# Homo sapiens MAP1A, Microtubule-associated protein 1A (entries 1 to 246 of 985)

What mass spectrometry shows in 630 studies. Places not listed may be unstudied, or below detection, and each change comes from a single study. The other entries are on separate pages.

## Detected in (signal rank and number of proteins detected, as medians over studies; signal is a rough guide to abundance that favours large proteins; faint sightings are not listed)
HFFF2 cells | #50 of 6700 (1 study)
motor cortex | #36 of 3000 (1 study)
hippocampus | #56 of 4100 (4 studies, 47 to 120)
fibroblasts (Homo sapiens with Murine respirovirus) | #77 of 7300 (1 study)
CA1 region of hippocampus | #67 of 5300 (1 study)
cerebral cortex | #74 of 5500 (5 studies, 46 to 390)
perirhinal cortex | #71 of 4900 (1 study)
entorhinal cortex | #73 of 4800 (1 study)
dorsolateral prefrontal cortex | #60 of 2800 (1 study)
Purkinje cells | #73 of 3400 (1 study)
HFFF-TERT fibroblasts (Homo sapiens with Human betaherpesvirus 5) | #110 of 7000 (2 studies, 98 to 120)
iPSC-derived retinal pigment epithelium | #120 of 7600 (1 study)
osteoblasts | #130 of 7100 (1 study)
fibroblasts (Homo sapiens with Human betaherpesvirus 5) | #130 of 6900 (1 study)
iPSC-derived neuronal cells | #140 of 7600 (1 study)
pancreatic stellate cells | #51 of 1000 (1 study)
prefrontal cortex | #71 of 1600 (3 studies, 57 to 110)
iPSC-derived neural cells | #170 of 8300 (1 study)
Tig120 fibroblasts | #110 of 3500 (1 study)
HFFF2 cells (Homo sapiens with Human betaherpesvirus 5) | #160 of 6800 (1 study)
dental pulp stem cells | #140 of 4400 (1 study)
dentate gyrus | #150 of 4900 (1 study)
WI-38 cells | #110 of 2500 (1 study)
HFFF-TERT fibroblasts | #180 of 6900 (2 studies, 100 to 270)
1BR3-hTERT cells | #200 of 7400 (1 study)
GSC456 glioblastoma stem cells | #210 of 7000 (1 study)
mesangial cells | #210 of 6800 (1 study)
iPSC-derived astrocytes (Homo sapiens with JC polyomavirus) | #230 of 7600 (1 study)
HFFF-TERT fibroblasts (Homo sapiens with Vaccinia virus) | #220 of 6900 (2 studies, 130 to 310)
SGBS preadipocytes | #150 of 2600 (1 study)
valve interstitial cells | #250 of 7600 (1 study)
synovial fibroblasts | #190 of 4100 (2 studies)
kidney tubular epithelial cells | #300 of 9200 (1 study)
TT cells | #280 of 8100 (1 study)
glioblastoma tumor | #180 of 3100 (1 study)
temporal lobe | #200 of 3800 (1 study)
amygdala | #140 of 1700 (1 study)
neural retina | #100 of 810 (1 study)
TIG-3 cells | #300 of 6700 (1 study)
parietal cortex | #220 of 3700 (1 study)
meibomian gland carcinoma cells | #230 of 3800 (1 study)
frontal cortex | #230 of 3500 (6 studies, 42 to 270)
substantia nigra | #230 of 3200 (4 studies, 30 to 460)
PANC-1 and stellate cell co-culture | #190 of 2200 (1 study)
hippocampal graft (Homo sapiens with Mus musculus) | #350 of 7600 (1 study)
cortical organoids | #290 of 4900 (4 studies, 44 to 2000)
brain | #270 of 4300 (6 studies, 120 to 820)
white matter | #190 of 2000 (6 studies, 65 to 270)
medulla oblongata | #230 of 2900 (1 study)
bone marrow-derived mesenchymal stromal cells | #110 of 650 (1 study)
sensorimotor cortex | #260 of 3200 (1 study)
myoblasts (Homo sapiens with Zika virus) | #260 of 3300 (1 study)
temporal cortex | #320 of 4800 (2 studies, 300 to 340)
fibroblasts (Homo sapiens with human cytomegalovirus) | #390 of 6600 (1 study)
HCA2 fibroblasts | #210 of 2000 (1 study)
bone marrow mesenchymal stem cells | #360 of 5500 (2 studies, 150 to 570)
HFFF-TERT fibroblasts (Homo sapiens with human cytomegalovirus) | #370 of 5800 (1 study)
occipital cortex | #310 of 3800 (1 study)
middle temporal gyrus | #280 of 3200 (1 study)
brainstem | #340 of 4000 (1 study)
trophectoderm stem cells | #310 of 3000 (1 study)
U251 cells | #380 of 4500 (2 studies, 320 to 440)
coronary artery smooth muscle cells | #350 of 3600 (2 studies, 220 to 480)
BJ-5ta cells | #470 of 6400 (1 study)
pluripotent stem cell-derived neurons | #380 of 4100 (1 study)
bone marrow mesenchymal stromal cells | #440 of 4800 (2 studies, 160 to 730)
hepatic stellate cells | #520 of 6400 (1 study)
synovial membrane | #540 of 7000 (1 study)
retina | #420 of 4100 (2 studies, 260 to 570)
A-498 cells | #560 of 7400 (1 study)
differentiated neurons | #370 of 3200 (1 study)
brain parenchyma | #160 of 570 (1 study)
CHP-212 cells | #290 of 1900 (1 study)
olfactory bulb | #360 of 3000 (2 studies, 230 to 500)
fibroblasts | #510 of 5700 (6 studies, 80 to 2800)
cerebellum | #420 of 3700 (5 studies, 72 to 650)
cerebellar cortex | #270 of 1500 (1 study)
mesenchymal stem cells | #500 of 4800 (4 studies, 43 to 1200)
ERα-CALUX cells | #510 of 4700 (1 study)
skeletal muscle myotubes | #430 of 3400 (2 studies, 95 to 770)
U-87 MG cells | #540 of 5200 (4 studies, 140 to 970)
iPSC-derived cortical neurons | #560 of 5500 (2 studies, 63 to 1100)
induced neurons | #580 of 5900 (5 studies, 320 to 870)
HFF-1 cells (Homo sapiens with Human betaherpesvirus 5) | #570 of 5100 (1 study)
iPSC-derived neurons | #670 of 6900 (5 studies, 550 to 1200)
foreskin fibroblasts | #460 of 3000 (3 studies, 55 to 600)
H4 cells | #610 of 5100 (1 study)
myoblasts | #440 of 2700 (2 studies, 260 to 630)
skin fibroblasts | #550 of 4100 (9 studies, middle half 370 to 860)
A673 cells | #660 of 5900 (2 studies, 540 to 780)
SK-N-SH cells (Homo sapiens with Severe acute respiratory syndrome coronavirus 2) | #590 of 4600 (1 study)
KBM-7 cells | #770 of 7500 (1 study)
small airway | #480 of 2600 (1 study)
spinal cord | #270 of 820 (1 study)
bone marrow stromal cells | #510 of 2800 (2 studies, 310 to 700)
BJ fibroblasts | #480 of 2500 (1 study)
midbrain organoids | #630 of 4400 (2 studies, 100 to 1200)
right atrium | #700 of 5200 (2 studies, 410 to 980)
pancreatic neuroendocrine neoplasm | #800 of 7000 (1 study)
iPSC-derived myoblasts | #730 of 5700 (1 study)
embryoid bodies | #820 of 7200 (1 study)
dermal fibroblasts | #730 of 5300 (10 studies, middle half 540 to 890)
seminal vesicle | #440 of 1800 (1 study)
cholangiocytes | #900 of 7500 (1 study)
cancer-associated fibroblasts | #860 of 6700 (2 studies, 100 to 1600)
NALM-6 cells | #970 of 8100 (1 study)
Hs 578T cells | #820 of 5600 (2 studies, 740 to 890)
high-grade glioma | #650 of 3500 (2 studies, 400 to 900)
iPSC-derived astrocytes | #920 of 6800 (4 studies, 630 to 1800)
bone marrow stromal stem cells | #680 of 3700 (1 study)
MOLT-4 cells | #840 of 5600 (2 studies, 670 to 1000)
glioma stem cells | #960 of 7000 (3 studies, 670 to 1100)
gingival fibroblasts (Homo sapiens with Human alphaherpesvirus 1) | #840 of 5200 (1 study)
astrocytes (Homo sapiens with Severe acute respiratory syndrome coronavirus 2) | #900 of 5600 (1 study)
brain organoids (Homo sapiens with Oropouche virus) | #880 of 5200 (1 study)
lentoid bodies | #1100 of 8700 (1 study)
glioblastoma | #740 of 3600 (7 studies, 68 to 2000)
myotubes | #620 of 2500 (3 studies, 450 to 1300)
Ewing sarcoma xenograft tumors (Homo sapiens with Mus musculus) | #920 of 5600 (1 study)
diffuse intrinsic pontine glioma cells | #730 of 3300 (1 study)
lung airway cells | #490 of 1500 (1 study)
paraganglioma | #750 of 3500 (1 study)
ReN-derived astrocytes | #620 of 2300 (1 study)
testis | #980 of 5700 (1 study)
brown adipocytes | #720 of 3100 (1 study)
MRC-5 cells | #640 of 2400 (2 studies, 390 to 880)
D283 Med cells | #1300 of 9600 (1 study)
Mast97 cells | #1200 of 8700 (1 study)
HFF-1 cells (Homo sapiens with Monkeypox virus) | #720 of 3000 (1 study)
SUP-T1 cells | #730 of 3100 (1 study)
hTERT RPE-1 cells | #1100 of 7100 (3 studies, 290 to 1800)
iPSC-derived midbrain dopaminergic neurons | #1100 of 6800 (2 studies)
adipocytes | #760 of 3000 (1 study)
left atrium | #1000 of 5300 (1 study)
honeycomb cyst airway | #820 of 3500 (1 study)
embryonic stem cells | #1300 of 9300 (2 studies, 930 to 1700)
medulloblastoma | #1200 of 7700 (2 studies, 870 to 1600)
glioblastoma stem cells | #810 of 3400 (1 study)
air-liquid interface bronchial epithelial cultures (Homo sapiens with Rhinovirus C) | #610 of 1900 (1 study)
astrocytes (Homo sapiens with Human immunodeficiency virus 1 with Severe acute respiratory syndrome coronavirus 2) | #1000 of 5600 (1 study)
RD cells (Homo sapiens with Enterovirus A71) | #720 of 2600 (1 study)
astrocytes | #1000 of 4800 (2 studies, 800 to 1200)
heart left ventricle | #1100 of 5500 (3 studies, 760 to 1700)
nasal epithelium ALI culture | #970 of 4300 (1 study)
osteosarcoma cells | #1300 of 7100 (1 study)
colon submucosa/wall | #820 of 3000 (1 study)
pancreatic tumor | #1400 of 8200 (2 studies, 960 to 1800)
Huh7 cells (Homo sapiens with MERS coronavirus) | #1300 of 6900 (1 study)
HFE145 cells | #760 of 2400 (1 study)
Jurkat cells | #1200 of 5600 (19 studies, middle half 730 to 1700)
HCCLM3 cells | #1200 of 5800 (1 study)
retinal pigment epithelium | #1300 of 7100 (1 study)
neuroepithelial stem cells | #910 of 3200 (1 study)
nasal epithelium ALI culture (Homo sapiens with Severe acute respiratory syndrome coronavirus 2) | #1000 of 4300 (1 study)
neuroblastoma cells | #1000 of 3800 (1 study)
HFF-1 cells | #1100 of 4700 (4 studies, 460 to 2700)
SaOS-2 cells | #1300 of 5400 (2 studies, 530 to 2000)
bone marrow mesenchymal progenitor cells | #1000 of 3500 (1 study)
thyroid | #760 of 1900 (1 study)
differentiated neural progenitor cells | #1300 of 5900 (1 study)
MAST109 cells | #1600 of 8700 (1 study)
medulloblastoma tumor | #1600 of 8300 (1 study)
1321N1 cells | #1900 of 11000 (1 study)
subplate | #520 of 830 (1 study)
olfactory neuroepithelial cells | #980 of 2900 (1 study)
LGG275 astrocytoma cells | #1300 of 5300 (1 study)
nasal mucosa | #1200 of 4000 (1 study)
dermal interstitial fluid | #660 of 1300 (1 study)
cerebral organoids | #1500 of 6500 (6 studies, 610 to 2100)
interventricular septum | #1400 of 5400 (1 study)
ALL-SIL cells | #1100 of 3300 (1 study)
T-ALL cells | #1300 of 4800 (2 studies, 1200 to 1500)
pleura | #1400 of 5500 (1 study)
HPNE cells | #1300 of 4900 (1 study)
adipose-derived stem cells | #1100 of 3100 (1 study)
placental villi (Homo sapiens with Zika virus) | #1100 of 3200 (1 study)
RPE1 cells | #1300 of 4600 (3 studies, 980 to 2900)
CD34+ hematopoietic stem/progenitor cells | #1700 of 7000 (1 study)
PEER cells | #1200 of 3400 (1 study)
placental villi | #1100 of 3200 (1 study)
platelets | #1200 of 3500 (3 studies, 1100 to 1900)
BE(2)-C cells | #1500 of 5400 (2 studies, 920 to 2100)
iris | #1100 of 2800 (1 study)
SNU-475 cells | #660 of 1000 (1 study)
blood platelets | #1300 of 3700 (2 studies, 830 to 1700)
cardiac fibroblasts | #1300 of 3900 (1 study)
MO3.13 cells | #1200 of 3200 (1 study)
telencephalic organoids | #1600 of 5900 (1 study)
lung | #2100 of 9800 (2 studies, 1500 to 2700)
CCRF-CEM cells | #1300 of 3600 (1 study)
LX-2 cells | #1800 of 7300 (2 studies, 1700 to 1900)
RS4;11 cells | #1600 of 5800 (1 study)
trigeminal ganglion | #1000 of 2300 (1 study)
peripheral blood leukocytes | #1400 of 4100 (1 study)
choroid plexus organoids | #1700 of 6300 (1 study)
anterior lens capsule | #1600 of 5500 (1 study)
DKFZ-BT66 cells | #1700 of 5700 (1 study)
KARPAS-45 cells | #1300 of 3400 (1 study)
LN-229 cells | #730 of 1100 (1 study)
right atrial appendage | #1400 of 3900 (1 study)
anus | #1100 of 2600 (1 study)
U2OS cells | #1800 of 6500 (14 studies, middle half 1300 to 2000)
giant cell tumor of bone cells | #1900 of 7000 (1 study)
granulosa cells | #1400 of 4000 (4 studies, 690 to 2100)
KGN cells | #1500 of 4200 (2 studies, 1000 to 1900)
pancreatic islets | #1600 of 5200 (2 studies, 820 to 2500)
Ewing sarcoma cells | #2000 of 7300 (1 study)
NB1 cells | #2100 of 8300 (2 studies, 64 to 4100)
iPSC-derived skeletal muscle cells | #790 of 1200 (1 study)
SU-DIPGXIII cells | #1200 of 2600 (1 study)
lymph node | #1000 of 2000 (1 study)
OV81.2 cells | #2000 of 7200 (1 study)
KCNR cells | #2200 of 8700 (1 study)
K562 cells | #2000 of 6900 (19 studies, middle half 1100 to 2700)
muscle-tendon tissue | #1300 of 3000 (1 study)
LPS141 cells | #2200 of 8200 (1 study)
tumor | #1900 of 6200 (1 study)
SCC13 cells | #1600 of 4400 (1 study)
HUVEC | #1900 of 6000 (3 studies, 1900 to 3600)
double-positive cells | #1900 of 5800 (1 study)
SH-SY5Y cells | #2200 of 7500 (13 studies, middle half 1800 to 2500)
Huh7 cells | #2300 of 7600 (5 studies, 1500 to 5400)
OV231 cells | #2200 of 7200 (1 study)
NBL-S cells | #1600 of 3900 (1 study)
neurons | #2000 of 5800 (1 study)
cytotrophoblast progenitor cells | #1400 of 2900 (1 study)
OCI-Ly1 cells | #2400 of 7900 (1 study)
neural stem cells | #2400 of 8400 (2 studies, 2200 to 2600)
293T cells | #2300 of 7600 (1 study)
myospheres | #1300 of 2500 (1 study)
colon | #1600 of 3500 (4 studies, 720 to 2800)
meningioma | #1300 of 2100 (1 study)
temporal artery | #1800 of 4200 (1 study)
293T cells (Homo sapiens with Severe acute respiratory syndrome coronavirus 2) | #2400 of 7600 (1 study)
femoral artery | #1700 of 3600 (1 study)
podocytes | #1400 of 2400 (1 study)
LUHMES cells | #1900 of 4700 (2 studies, 1400 to 2400)
cortical plate | #1400 of 2600 (1 study)
AC16 cells (Homo sapiens with Severe acute respiratory syndrome coronavirus 2) | #1900 of 4400 (1 study)
bronchial epithelial cells | #1700 of 3700 (1 study)
craniopharyngioma | #1700 of 3600 (1 study)
IMR-32 cells | #1600 of 3200 (1 study)
HEK293T cells | #2500 of 7200 (17 studies, middle half 1600 to 4200)
iPSC-derived midbrain progenitor cells | #2400 of 6700 (1 study)
HLE-B3 cells | #2000 of 4600 (1 study)
placenta barrier model | #2500 of 7000 (1 study)